**Mus musculus Tgtp2 – T-cell-specific guanine nucleotide triphosphate-binding protein 2 [Q3T9E4]**

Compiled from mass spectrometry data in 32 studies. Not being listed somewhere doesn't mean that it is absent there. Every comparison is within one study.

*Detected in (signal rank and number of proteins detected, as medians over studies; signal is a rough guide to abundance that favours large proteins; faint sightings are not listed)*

T-cell blasts [#420 of 4100 (1 study)]
fetal liver HSPCs [#700 of 3800 (1 study)]
Th17 cells [#1600 of 6000 (1 study)]
Th2 cells [#1900 of 7100 (1 study)]
colon [#2000 of 5800 (2 studies, 1800 to 2100)]
kidney [#2200 of 5200 (5 studies, 710 to 4500)]
kidney (Mus musculus with Mouse kidney parvovirus) [#1400 of 2100 (1 study)]
heart left ventricle [#2600 of 5100 (1 study)]
gastric epithelial cells [#2500 of 4400 (1 study)]
bone marrow-derived macrophages [#3600 of 7800 (1 study)]
liver [#3400 of 6200 (6 studies, 1200 to 4300)]
glomeruli [#4400 of 9700 (1 study)]
ovary [#4000 of 7900 (1 study)]
colon epithelium (Mus musculus with Citrobacter rodentium) [#3900 of 6300 (1 study)]
podocytes [#4400 of 7400 (1 study)]
brain [#6000 of 11000 (1 study)]
gonadal white adipocytes [#5200 of 7600 (1 study)]

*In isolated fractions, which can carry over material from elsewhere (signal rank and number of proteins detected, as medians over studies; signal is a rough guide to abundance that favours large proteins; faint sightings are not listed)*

T-cell blasts, exosomes [#290 of 3100 (1 study)]
T-cell blasts, T-cell immunological synaptosomes [#400 of 3300 (1 study)]
brain microvessels, microvascular fragments [#740 of 9100 (1 study)]

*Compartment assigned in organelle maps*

cytoplasm [liver]

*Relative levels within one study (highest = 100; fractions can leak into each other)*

kidney 100, liver 84, brain 34

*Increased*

TLR9 ligand added vs none, in wild-type B cells stimulated with anti-IgM and anti-CD40 [splenic CD23+ B cells from mice, purified and stimulated in vitro]: 2.3-fold (n=4)
TLR9 ligand added vs none, in Rock1 knockout B cells stimulated with anti-IgM and anti-CD40 [splenic CD23+ B cells from mice, purified and stimulated in vitro]: 2.1-fold (n=4)
LPS (24 h) vs untreated, wild type [bone marrow-derived macrophages from mice]: 6.5-fold (n=3)
LPS (48 h) vs untreated, wild type [bone marrow-derived macrophages from mice]: 4.2-fold (n=3)
interferon gamma vs untreated [cultured Kras-driven mouse cancer cells (PMXS vector control line)]: 2.8-fold (n=3)
wild-type C. rodentium-attached cells (6 dpi) vs uninfected [EpCAM+ colonic epithelial cells sorted from distal colon of C57BL/6 mice]: 4.5-fold (n=3)
CRM12 C. rodentium-attached cells (6 dpi) vs uninfected [EpCAM+ colonic epithelial cells sorted from distal colon of C57BL/6 mice]: 2.8-fold (n=3)
C. rodentium-attached vs non-attached cells, CRM12 infection at 6 dpi [EpCAM+ colonic epithelial cells sorted from distal colon of C57BL/6 mice]: 1.7-fold (n=3)
Lrrc58 siRNA B vs scramble siRNA [primary hepatocytes isolated from mouse liver, cultured]: 1.4-fold (n=5)
Pam3CSK4 priming then transfected Kdo2-lipid A vs untreated [immortalized bone-marrow-derived macrophages from mice]: quantified only in Primed + Kdo2 (n=3)
Pam3CSK4 priming then transfected lipid IVa vs untreated [immortalized bone-marrow-derived macrophages from mice]: quantified only in Primed + IVa (n=3)
wild-type Citrobacter rodentium infection vs uninfected [intestinal epithelial cells isolated from the colon of mice]: 7.6-fold (n=2)
infection with Citrobacter rodentium lacking Map and EspF vs uninfected [intestinal epithelial cells isolated from the colon of mice]: 5.1-fold (n=2)
liver-specific Uox knockout vs control [kidney of mice with hepatocyte-specific Uox deletion and control mice]: 2-fold (n=6)
IFN-γ and LPS (24 h) vs untreated [mouse RAW264.7 macrophage cell line]: 2.3-fold (n=3, technical repeats)

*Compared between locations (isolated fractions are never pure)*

kidney vs brain [Mus musculus]: 2.9-fold higher (n=2)
liver vs brain [Mus musculus]: 2.4-fold higher (n=2)
exosomes vs parental cell lysate [Mus musculus T-cell blasts]: 3.1-fold higher (n=3)
TIS vs parental cell lysate [Mus musculus T-cell blasts]: 4.3-fold higher (n=3)
exosomes vs parental cell lysate [Mus musculus T-cell blasts]: 1.7-fold lower (n=3)